## defB (Peptide deformylase 2), Bacillus subtilis

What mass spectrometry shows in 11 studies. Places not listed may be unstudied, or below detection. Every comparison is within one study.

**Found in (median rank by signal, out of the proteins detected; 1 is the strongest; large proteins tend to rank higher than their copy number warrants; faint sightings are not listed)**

cultured cells — no. 420 of 1700 (6 studies, 230 to 530)
spores and germinating cells — no. 490 of 1500 (1 study)
spores — no. 590 of 1300 (1 study)
pellicle biofilm — no. 840 of 2500 (1 study)

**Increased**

subtilin-induced IsaA production (2 h) vs non-induced — crude membrane fraction of Bacillus subtilis 168 carrying pRAG3::isaA grown in LB medium — quantified only in IsaA induced (n=3)
1 mM diamide for 1 h vs untreated control — cytosolic proteins of Bacillus subtilis 168 trp+ grown in Belitsky minimal medium — 5.3× (n=3)
3% ethanol (60 min) vs untreated, in stressosome deletion strain — Bacillus subtilis PY79 cells with clean deletion of rsbRA-rsbS and all other stressosome components — 1.6× (n=3)
20 h vs 8 h of biofilm growth — pellicle biofilm of Bacillus subtilis NCIB 3610 — 1.8× (n=3)
32 h vs 8 h of biofilm growth — pellicle biofilm of Bacillus subtilis NCIB 3610 — 1.9× (n=3)